**SOGA3, Protein SOGA3 in Homo sapiens**

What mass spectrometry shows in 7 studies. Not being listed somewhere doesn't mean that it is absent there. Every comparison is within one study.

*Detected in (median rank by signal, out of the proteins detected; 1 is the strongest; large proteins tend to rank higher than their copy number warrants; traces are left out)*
white matter: no. 800 of 6900 (1 study)
GSC456 glioblastoma stem cells: no. 2200 of 7000 (1 study)
iPSC-derived astrocytes (Homo sapiens with JC polyomavirus): no. 3400 of 7600 (1 study)

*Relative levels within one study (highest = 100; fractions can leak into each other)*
PF-382 cells 100, CCRF-HSB-2 cells 71, MOLT-4 cells 70, MOLT-13 cells 56, down to 380 cells 5

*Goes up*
large cell neuroendocrine carcinoma vs adenocarcinoma [early-stage non-small cell lung cancer tumours]: 2.5-fold (n=10)

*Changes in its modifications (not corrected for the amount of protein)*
S128 phosphorylation (H3BRB8): DYRK1A(WT)-SFB overexpression vs parental [human RPE-1 retinal pigment epithelial cells]: 1.6-fold higher (n=4)
S128 phosphorylation (H3BRB8): kinase-dead DYRK1A(K188R)-SFB vs wild-type DYRK1A-SFB overexpression [human RPE-1 retinal pigment epithelial cells]: 1.8-fold lower (n=4)
S41 phosphorylation (E9PJP2): 8 days vs 0 min of differentiation [human pluripotent stem cells differentiating into cerebral organoids]: 2.9-fold higher (n=4)